== Mediator of RNA polymerase II transcription subunit 20 (Med20), Rattus norvegicus ==

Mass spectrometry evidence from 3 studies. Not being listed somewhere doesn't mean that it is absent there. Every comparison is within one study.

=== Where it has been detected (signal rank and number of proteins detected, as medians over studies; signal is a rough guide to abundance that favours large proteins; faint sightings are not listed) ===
• R28 cells — rank 1800 of 4200 (1 study)
• primitive heart tube — rank 3700 of 7100 (1 study)
• heart primordium — rank 3900 of 7200 (1 study)
• INS-1E cells — rank 5000 of 10000 (1 study)

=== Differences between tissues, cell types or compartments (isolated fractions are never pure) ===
• cytoplasm vs total lysate [Rattus norvegicus INS-1E cells]: 1.5× lower (n=3)